prfA Peptide chain release factor 1 in Zymomonas mobilis

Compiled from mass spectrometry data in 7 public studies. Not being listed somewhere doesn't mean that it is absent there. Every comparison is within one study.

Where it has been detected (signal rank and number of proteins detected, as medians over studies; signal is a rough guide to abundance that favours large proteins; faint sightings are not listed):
- cultured cells; #390 of 1500 (7 studies, 380 to 620)

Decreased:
- cellobiose-adapted growth vs glucose growth [cell pellets of Zymomonas mobilis ZM4 expressing Caulobacter crescentus glycosyl hydrolase GH3]: 1.6-fold (n=3)
- minimal vs rich medium, anaerobic, stationary phase [Zymomonas mobilis ZM4 cells grown in minimal medium with glucose vs Zymomonas mobilis ZM4 cells grown in rich medium with glucose]: 1.6-fold (n=3)